**Liver metabolites in male C57BL/6J mice: pentobarbital anesthesia versus cervical dislocation before collection**

Livers were collected from fasted adult male C57BL/6J mice either under deep pentobarbital anesthesia or after euthanasia by cervical dislocation, then snap-frozen within minutes. Pentobarbital is a barbiturate that enhances GABA-A receptor signalling. With cervical dislocation the organ is briefly ischemic before freezing. Metabolites were profiled by HILIC LC-MS in negative ion mode.

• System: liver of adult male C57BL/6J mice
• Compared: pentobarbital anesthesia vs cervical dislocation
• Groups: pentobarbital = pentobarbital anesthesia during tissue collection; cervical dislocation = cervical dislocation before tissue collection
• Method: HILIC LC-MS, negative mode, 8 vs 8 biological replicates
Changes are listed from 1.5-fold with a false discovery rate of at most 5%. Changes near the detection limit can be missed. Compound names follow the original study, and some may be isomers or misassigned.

Of 64 compounds tested, 11 were higher and 18 lower in “pentobarbital” than in “cervical dislocation”.

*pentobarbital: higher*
• 3-Phosphoglyceric acid	3.8x, 8/8 agree
• Oleic acid	2.9x, 8/8 agree
• ATP	2.7x, 8/8 agree
• Pantothenic acid	2.5x, 8/8 agree
• Citric acid	2.4x, 8/8 agree
• 2-Oxoglutaric acid	2.4x, 8/8 agree
• Phosphocreatine	2.1x, 8/8 agree
• Palmitic acid	2x, 8/8 agree
• Malic acid	1.9x, 8/8 agree
• Stearic acid	1.8x, 8/8 agree
• Aspartic acid	1.7x, 8/8 agree

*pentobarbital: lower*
• Xanthosine	57x, 8/8 agree
• Xanthine	31x, 8/8 agree
• Uridine	7.9x, 8/8 agree
• Uracil	5.7x, 8/8 agree
• Succinic acid	3.9x, 8/8 agree
• Ribulose 5-phosphate or Ribose 5-phosphate	2.6x, 8/8 agree
• Phenylalanine	2.2x, 8/8 agree
• Tryptophan	2.2x, 8/8 agree
• Tyrosine	2.1x, 8/8 agree
• Lactic acid	2x, 8/8 agree
• Leucine or Isoleucine	1.9x, 8/8 agree
• Acetoacetic acid	1.9x, 8/8 agree
• myo-Inositol	1.8x, 8/8 agree
• Asparagine	1.6x, 8/8 agree
• Valine	1.6x, 7/8 agree
• Proline	1.6x, 7/8 agree
• Glycerol 3-phosphate	1.5x, 8/8 agree
• Adenine	1.5x, 8/8 agree

ATP, phosphocreatine and 3-phosphoglycerate are higher in livers taken under pentobarbital. Xanthosine, xanthine, uridine, uracil, succinate and lactate are lower. This is consistent with nucleotide and high-energy phosphate breakdown to purine and pyrimidine products once circulation stops.